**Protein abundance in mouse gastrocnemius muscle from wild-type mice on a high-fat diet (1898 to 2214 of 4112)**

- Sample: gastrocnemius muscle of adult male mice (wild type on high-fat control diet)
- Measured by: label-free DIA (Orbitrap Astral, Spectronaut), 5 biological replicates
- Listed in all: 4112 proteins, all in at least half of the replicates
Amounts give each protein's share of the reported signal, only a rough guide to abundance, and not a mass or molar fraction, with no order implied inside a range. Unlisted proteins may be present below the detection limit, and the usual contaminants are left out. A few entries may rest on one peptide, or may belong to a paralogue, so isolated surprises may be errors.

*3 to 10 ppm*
- A0AAA9WUS9 – EF-hand domain-containing protein
- Abcf1
- Abi3bp
- Abraxas2
- Ace
- Acox1
- Acsl4
- Acss2
- Actr1a
- Afdn
- Afm
- Agpat1
- Akap1
- Aldh5a1
- Alkbh3
- Ank2
- Anp32e
- Anpep
- Ap2a2
- Apoc3
- Arhgef7
- Arih2
- Arpc3
- Asl
- Atp6v1e1
- Atpaf1
- Aup1
- Azgp1
- Bcap29
- Bcs1l
- Bnip1
- Bnip3
- Bola2
- Bola3
- Bzw1
- C2cd2
- Caprin1
- Cbfb
- Ccdc90b
- Cd200
- Cd9
- Cdc37
- Cdkn1b
- Celf1
- Cfd
- Chchd6
- Chordc1
- Chp1
- Ciapin1
- Clic1
- Clic4
- Clta
- Cmc2
- Cnn3
- Coa3
- Col18a1
- Col3a1
- Col6a6
- Copa
- Copb1
- Copb2
- Copg1
- Cped1
- Cpne1
- Cpox
- Creld1
- Cul3
- Cutc
- Cyp27a1
- Cyth1
- Dap3
- Dcaf6
- Dcun1d1
- Dcx
- Ddah1
- Ddi2
- Dffa
- Dhrs1
- Dhx9
- Diablo
- Dlg1
- Dnah2
- Dnajb12
- Dnajc11
- Dpy30
- Dync1li2
- Dzip3
- Ecsit
- Eef1akmt1
- Efemp1
- Eif4e3
- Eif4ebp1
- Eif4ebp2
- Eif6
- Emc3
- Emc4
- Eps15l1
- Esyt1
- Esyt2
- Etfrf1
- Fabp5
- Faf1
- Fam98a
- Fasn
- Fdps
- Fetub
- Fkbp4
- Fyco1
- Gaa
- Gabarapl2
- Gapdhs
- Gda
- Glg1
- Glrx5
- Gmps
- Gna11
- Gnaq
- Gnb1
- Gng5
- Grcc10
- Gsk3a
- Hbs1l
- Hcfc1
- Hmgb2
- Hnrnpr
- Hp1bp3
- Hras
- Hsph1
- Ier3ip1
- Igbp1
- Ilf2
- Inhca
- Iqgap1
- Irgq
- Isg15
- Ist1
- Itih1
- Itih3
- Itih5
- Jagn1
- Jpt1
- Kcna7
- Khdrbs1
- Khsrp
- Kif1b
- Kif1c
- Kpna6
- Ksr2
- Lamtor1
- Lancl2
- Lcp1
- Ldhd
- Lrg1
- Lsm4
- Lsm7
- Lsm8
- Lsmem1
- Magt1
- Map1lc3a
- Mesd
- Mfn2
- Mgll
- Mia2
- Mia3
- Mlf2
- Mob1b/Mob1a
- Mob2
- Mrpl17
- Mrpl2
- Mrpl46
- Mrpl58
- Mrps34
- Mstn
- Mylk
- Myof
- Ncln
- Ndufaf1
- Ndufaf4
- Ndufaf5
- Nfia
- Nherf2
- Nif3l1
- Nlrx1
- Nmnat3
- Nt5c
- Nub1
- Nucks1
- Nudc
- Nudt3
- Ogt
- Ostc
- Otud6b
- Oxr1
- Oxsm
- Pam16
- Pbdc1
- Pcnp
- Pdcd6
- Pdcl3
- Pdlim4
- Pdxk
- Pef1
- Pelo
- Pfdn4
- Pgam5
- Pgm2l1
- Pgm3
- Picalm
- Pin4
- Pip4k2b
- Plin1
- Plin3
- Pm20d2
- Pon2
- Por
- Ppie
- Ppil1
- Ppp1cc
- Prkcq
- Prph
- Psmb8
- Ptdss2
- Ptpn11
- Purb
- Pym1
- Rab35
- Rab3a
- Rabggtb
- Rcc1
- Rer1
- Rpia
- Rraga
- Ruvbl1
- S100a1
- Samhd1
- Sarnp
- Sec11a
- Sec13
- Sephs2
- Septin11
- Septin2
- Serpina3n
- Serpina6
- Serpinb1a
- Sh3bgrl3
- Slc44a2
- Smpdl3a
- Snrpd2
- Snrpd3
- Snrpg
- Snu13
- Snx1
- Snx2
- Sod3
- Sorbs3
- Sord
- Spcs1
- Sri
- Srsf7
- St3gal6
- Stk24
- Stx4
- Stx8
- Stxbp3
- Sub1
- Sumo1
- Sync
- Syncrip
- Szrd1
- Taok1
- Tatdn1
- Tbc1d17
- Them6
- Thy1
- Timmdc1
- Tinagl1
- Tmem161a
- Tmem167a
- Tmem223
- Tmem233
- Tmub1
- Tmx2
- Tmx4
- Tnpo2
- Tollip
- Tpd52
- Trmt112
- Ttc1
- Tubal3
- Txndc12
- Txndc5
- Txndc9
- Ubap2
- Ube2g1
- Ube2g2
- Ubqln1
- Ubqln4
- Uchl5
- Ufsp2
- Uqcc1
- Uqcc2
- Usp24
- Usp4
- Vamp3
- Vkorc1l1
- Vps13c
- Vps25
- Vps29
- Vps36
- Vps4a
- Vta1
- Vtn
- Xpnpep1
- Xpo1
- Yif1b
- Zmpste24
- Zyx